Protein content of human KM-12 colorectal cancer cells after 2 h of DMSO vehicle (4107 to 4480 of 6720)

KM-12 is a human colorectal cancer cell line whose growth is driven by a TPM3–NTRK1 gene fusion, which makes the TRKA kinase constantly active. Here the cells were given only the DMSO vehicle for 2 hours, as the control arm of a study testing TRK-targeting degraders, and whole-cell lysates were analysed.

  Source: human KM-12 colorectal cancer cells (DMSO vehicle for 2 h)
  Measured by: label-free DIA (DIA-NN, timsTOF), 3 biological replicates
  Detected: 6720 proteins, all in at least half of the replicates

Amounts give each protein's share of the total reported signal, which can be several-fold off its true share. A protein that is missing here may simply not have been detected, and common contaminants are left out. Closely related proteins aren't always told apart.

4107. RRN3 | 27 ppm
4108. SRSF8 | 27 ppm
4109. SAR1B | 27 ppm
4110. BAK1 | 27 ppm
4111. ATP6AP2 | 27 ppm
4112. GEN1 | 27 ppm
4113. TATDN1 | 27 ppm
4114. KPNA1 | 27 ppm
4115. TASOR | 27 ppm
4116. MAIP1 | 27 ppm
4117. SPATS2 | 27 ppm
4118. PIK3AP1 | 27 ppm
4119. FAM120C | 27 ppm
4120. RMDN2 | 27 ppm
4121. VPS33B | 27 ppm
4122. SVIP | 27 ppm
4123. CACTIN | 27 ppm
4124. TIMM10 | 27 ppm
4125. SEC24D | 27 ppm
4126. MTG2 | 27 ppm
4127. MST1R | 27 ppm
4128. USP54 | 27 ppm
4129. CARM1 | 27 ppm
4130. CENPE | 27 ppm
4131. NLN | 27 ppm
4132. TIMMDC1 | 27 ppm
4133. TRMT1 | 27 ppm
4134. DHRS2 | 27 ppm
4135. SORBS2 | 27 ppm
4136. PTPRE | 27 ppm
4137. UPP1 | 27 ppm
4138. NFIA | 27 ppm
4139. MEN1 | 27 ppm
4140. SIGIRR | 27 ppm
4141. KCNN4 | 27 ppm
4142. A2ML1 | 27 ppm
4143. ARAF | 27 ppm
4144. MTRES1 | 27 ppm
4145. ARIH1 | 27 ppm
4146. ARHGEF11 | 27 ppm
4147. LRBA | 27 ppm
4148. BAG3 | 27 ppm
4149. BIRC6 | 27 ppm
4150. PARG | 27 ppm
4151. ADAM17 | 27 ppm
4152. BLOC1S2 | 27 ppm
4153. ANKRD11 | 27 ppm
4154. CPLX1 | 27 ppm
4155. RNASEH2C | 27 ppm
4156. QSOX1 | 27 ppm
4157. FOSL1 | 27 ppm
4158. STAM | 27 ppm
4159. RABGEF1 | 27 ppm
4160. RGPD5 | 27 ppm
4161. COBL | 27 ppm
4162. RECQL5 | 27 ppm
4163. FAR2 | 27 ppm
4164. OS9 | 27 ppm
4165. ARHGAP18 | 27 ppm
4166. NXT1 | 27 ppm
4167. AMFR | 27 ppm
4168. MORC4 | 27 ppm
4169. PSME3IP1 | 27 ppm
4170. ENSA | 27 ppm
4171. CXXC1 | 27 ppm
4172. ACTR3B | 27 ppm
4173. UBA3 | 27 ppm
4174. JADE2 | 27 ppm
4175. TCIRG1 | 27 ppm
4176. SMAP2 | 27 ppm
4177. ZC3H13 | 27 ppm
4178. CRYL1 | 27 ppm
4179. MVK | 27 ppm
4180. PLD1 | 27 ppm
4181. MRPL33 | 27 ppm
4182. NOS1AP | 27 ppm
4183. VANGL1 | 27 ppm
4184. GTPBP2 | 27 ppm
4185. ORC2 | 27 ppm
4186. RNF214 | 27 ppm
4187. BPNT2 | 27 ppm
4188. FBXW4 | 27 ppm
4189. CYB5A | 27 ppm
4190. RUNX1 | 27 ppm
4191. ABRAXAS2 | 26 ppm
4192. RARS2 | 26 ppm
4193. ERG28 | 26 ppm
4194. CAV1 | 26 ppm
4195. MAOA | 26 ppm
4196. MECP2 | 26 ppm
4197. ARFGEF1 | 26 ppm
4198. GPATCH1 | 26 ppm
4199. POLG2 | 26 ppm
4200. DCTD | 26 ppm
4201. KANSL2 | 26 ppm
4202. TAF6L | 26 ppm
4203. USP19 | 26 ppm
4204. BLOC1S1 | 26 ppm
4205. MED27 | 26 ppm
4206. TOMM5 | 26 ppm
4207. DERPC | 26 ppm
4208. ALDH1A3 | 26 ppm
4209. DHRS7 | 26 ppm
4210. NAE1 | 26 ppm
4211. UAP1 | 26 ppm
4212. MLYCD | 26 ppm
4213. RXRB | 26 ppm
4214. ANKFY1 | 26 ppm
4215. PSRC1 | 26 ppm
4216. TNS3 | 26 ppm
4217. SUPT3H | 26 ppm
4218. SPRYD7 | 26 ppm
4219. TP53RK | 26 ppm
4220. EMSY | 26 ppm
4221. RIOK2 | 26 ppm
4222. NR2F2 | 26 ppm
4223. POLG | 26 ppm
4224. SIPA1 | 26 ppm
4225. RMDN1 | 26 ppm
4226. RFLNA | 26 ppm
4227. P4HA2 | 26 ppm
4228. PCCA | 26 ppm
4229. GID8 | 26 ppm
4230. IRGQ | 26 ppm
4231. ZNF318 | 26 ppm
4232. FKBP5 | 26 ppm
4233. CDK8 | 26 ppm
4234. TPRKB | 26 ppm
4235. FBXO21 | 26 ppm
4236. EI24 | 26 ppm
4237. CD81 | 26 ppm
4238. CDC6 | 26 ppm
4239. BRPF3 | 26 ppm
4240. NR2F6 | 26 ppm
4241. ATG16L1 | 26 ppm
4242. POU2F1 | 26 ppm
4243. TGFBRAP1 | 26 ppm
4244. NXN | 26 ppm
4245. TYK2 | 26 ppm
4246. CYHR1 | 26 ppm
4247. PHF2 | 26 ppm
4248. POLR3B | 26 ppm
4249. SAE1 | 26 ppm
4250. TUT1 | 26 ppm
4251. SPIN1 | 26 ppm
4252. SMIM12 | 26 ppm
4253. ARFGEF3 | 26 ppm
4254. PYCR3 | 26 ppm
4255. PIAS1 | 26 ppm
4256. PRMT3 | 26 ppm
4257. NAA40 | 26 ppm
4258. RAVER2 | 26 ppm
4259. CCNH | 26 ppm
4260. CBL | 26 ppm
4261. COG8 | 26 ppm
4262. TUT7 | 26 ppm
4263. DAXX | 26 ppm
4264. PARP14 | 26 ppm
4265. AGGF1 | 26 ppm
4266. TMEM87A | 26 ppm
4267. BRAP | 26 ppm
4268. UBLCP1 | 26 ppm
4269. RIC8A | 26 ppm
4270. ISCU | 26 ppm
4271. MUL1 | 26 ppm
4272. ASXL2 | 26 ppm
4273. NRBP1 | 26 ppm
4274. MAP4K4 | 26 ppm
4275. COX19 | 26 ppm
4276. RFX1 | 26 ppm
4277. TMEM223 | 26 ppm
4278. GJB3 | 26 ppm
4279. GALK2 | 26 ppm
4280. GTF2H1 | 26 ppm
4281. TOM1L1 | 26 ppm
4282. LSM11 | 26 ppm
4283. MSMO1 | 26 ppm
4284. PXN | 26 ppm
4285. RRAS | 25 ppm
4286. PITPNA | 25 ppm
4287. NKAP | 25 ppm
4288. DTX3L | 25 ppm
4289. ESS2 | 25 ppm
4290. CDC42EP5 | 25 ppm
4291. ZNF384 | 25 ppm
4292. ATG5 | 25 ppm
4293. GNA13 | 25 ppm
4294. ZBTB11 | 25 ppm
4295. COBLL1 | 25 ppm
4296. MAP2K7 | 25 ppm
4297. DBI | 25 ppm
4298. SULF2 | 25 ppm
4299. ZFP14 | 25 ppm
4300. TMED3 | 25 ppm
4301. C2orf49 | 25 ppm
4302. MED22 | 25 ppm
4303. CDCA7L | 25 ppm
4304. ARFIP2 | 25 ppm
4305. CLDN7 | 25 ppm
4306. GEMIN6 | 25 ppm
4307. ACSF3 | 25 ppm
4308. FRYL | 25 ppm
4309. MED10 | 25 ppm
4310. PLEKHG4 | 25 ppm
4311. EHMT1 | 25 ppm
4312. RMI2 | 25 ppm
4313. TADA1 | 25 ppm
4314. TSPYL1 | 25 ppm
4315. GTF2H2/GTF2H2C | 25 ppm
4316. KIDINS220 | 25 ppm
4317. LETMD1 | 25 ppm
4318. OSBPL5 | 25 ppm
4319. PLEKHA7 | 25 ppm
4320. SCO2 | 25 ppm
4321. DHX34 | 25 ppm
4322. SLC9A1 | 25 ppm
4323. SUPT7L | 25 ppm
4324. STAM2 | 25 ppm
4325. KIAA0319L | 25 ppm
4326. BBX | 25 ppm
4327. LARS2 | 25 ppm
4328. SLC5A6 | 25 ppm
4329. VAMP7 | 25 ppm
4330. STARD10 | 25 ppm
4331. GINS3 | 25 ppm
4332. HDDC2 | 25 ppm
4333. ADAP1 | 25 ppm
4334. SYBU | 25 ppm
4335. KIF20B | 25 ppm
4336. KIAA1143 | 25 ppm
4337. PPTC7 | 25 ppm
4338. ACOX1 | 25 ppm
4339. CHURC1 | 25 ppm
4340. SINHCAF | 25 ppm
4341. EVPL | 25 ppm
4342. SLC12A7 | 25 ppm
4343. GNPTAB | 25 ppm
4344. STRN4 | 25 ppm
4345. KIF14 | 25 ppm
4346. MPZL1 | 25 ppm
4347. TLE1 | 25 ppm
4348. NRDE2 | 25 ppm
4349. ATRX | 25 ppm
4350. PPP2R1B | 25 ppm
4351. PHACTR4 | 25 ppm
4352. NOMO2 | 25 ppm
4353. SLC30A7 | 25 ppm
4354. CUTC | 25 ppm
4355. TIMM17A | 25 ppm
4356. ZNF687 | 25 ppm
4357. GMPPA | 25 ppm
4358. APPL1 | 25 ppm
4359. MGAT4B | 25 ppm
4360. VMP1 | 25 ppm
4361. NEK7 | 25 ppm
4362. SAAL1 | 25 ppm
4363. ID1 | 25 ppm
4364. FIG4 | 25 ppm
4365. CLCN7 | 25 ppm
4366. RNGTT | 25 ppm
4367. PTGES2 | 25 ppm
4368. ZFC3H1 | 25 ppm
4369. PLBD2 | 25 ppm
4370. SMYD3 | 25 ppm
4371. SH2D4A | 25 ppm
4372. KATNA1 | 25 ppm
4373. C5orf24 | 25 ppm
4374. CDK4 | 25 ppm
4375. ITPA | 25 ppm
4376. BAZ2B | 24 ppm
4377. THG1L | 24 ppm
4378. GDAP2 | 24 ppm
4379. STX16 | 24 ppm
4380. MUC5B | 24 ppm
4381. HPS6 | 24 ppm
4382. YEATS4 | 24 ppm
4383. NPEPL1 | 24 ppm
4384. MAPT | 24 ppm
4385. CLCN2 | 24 ppm
4386. STX3 | 24 ppm
4387. HELZ2 | 24 ppm
4388. NECAP1 | 24 ppm
4389. SATB2 | 24 ppm
4390. YES1 | 24 ppm
4391. LAMA5 | 24 ppm
4392. HOXA13 | 24 ppm
4393. GPR89A/GPR89B | 24 ppm
4394. KBTBD6 | 24 ppm
4395. CRIPT | 24 ppm
4396. ZZEF1 | 24 ppm
4397. COX7A2L | 24 ppm
4398. KHDC4 | 24 ppm
4399. SLC7A11 | 24 ppm
4400. RAP1GDS1 | 24 ppm
4401. GTPBP3 | 24 ppm
4402. HSF1 | 24 ppm
4403. TMEM165 | 24 ppm
4404. CYFIP2 | 24 ppm
4405. TRPC4 | 24 ppm
4406. ZNF346 | 24 ppm
4407. ADSL | 24 ppm
4408. INO80 | 24 ppm
4409. ITPKA | 24 ppm
4410. KNL1 | 24 ppm
4411. DCK | 24 ppm
4412. CDC45 | 24 ppm
4413. SMARCAL1 | 24 ppm
4414. MANEA | 24 ppm
4415. MCRS1 | 24 ppm
4416. NIBAN1 | 24 ppm
4417. AKT1 | 24 ppm
4418. NFKB1 | 24 ppm
4419. PCYT2 | 24 ppm
4420. DNAJB12 | 24 ppm
4421. DVL3 | 24 ppm
4422. SMOC1 | 24 ppm
4423. TINAGL1 | 24 ppm
4424. CYBC1 | 24 ppm
4425. R3HDM1 | 24 ppm
4426. RIPOR1 | 24 ppm
4427. CASC3 | 24 ppm
4428. PI4KA | 24 ppm
4429. WDR91 | 24 ppm
4430. METTL17 | 24 ppm
4431. YIPF5 | 24 ppm
4432. ASPSCR1 | 24 ppm
4433. MT-ND1 | 24 ppm
4434. SLC25A20 | 24 ppm
4435. ARFIP1 | 24 ppm
4436. DNAJC16 | 24 ppm
4437. ALG9 | 24 ppm
4438. CNNM3 | 24 ppm
4439. SPICE1 | 24 ppm
4440. PAXX | 24 ppm
4441. SEPHS2 | 24 ppm
4442. DNMBP | 24 ppm
4443. SLFN5 | 24 ppm
4444. PLCG1 | 24 ppm
4445. ELP2 | 24 ppm
4446. NOPCHAP1 | 24 ppm
4447. TP53I11 | 24 ppm
4448. SCD5 | 24 ppm
4449. FAH | 24 ppm
4450. TJAP1 | 24 ppm
4451. FBXW11 | 24 ppm
4452. MMS19 | 24 ppm
4453. DDA1 | 24 ppm
4454. SACS | 24 ppm
4455. STN1 | 24 ppm
4456. TRIM4 | 24 ppm
4457. CLYBL | 24 ppm
4458. SSH3 | 24 ppm
4459. ERBB3 | 24 ppm
4460. DYNLRB1 | 24 ppm
4461. NDRG1 | 24 ppm
4462. TSEN34 | 24 ppm
4463. SLC6A6 | 24 ppm
4464. SENP1 | 24 ppm
4465. KLHL13 | 24 ppm
4466. ANKRD52 | 24 ppm
4467. ALAS1 | 24 ppm
4468. SCFD2 | 24 ppm
4469. TTC7A | 24 ppm
4470. FAAH | 24 ppm
4471. BCL7A | 24 ppm
4472. GON4L | 24 ppm
4473. FTO | 24 ppm
4474. AAK1 | 24 ppm
4475. TRMT61B | 23 ppm
4476. GPD1L | 23 ppm
4477. AKR7A3 | 23 ppm
4478. TMEM109 | 23 ppm
4479. FNDC3B | 23 ppm
4480. OTUD6B | 23 ppm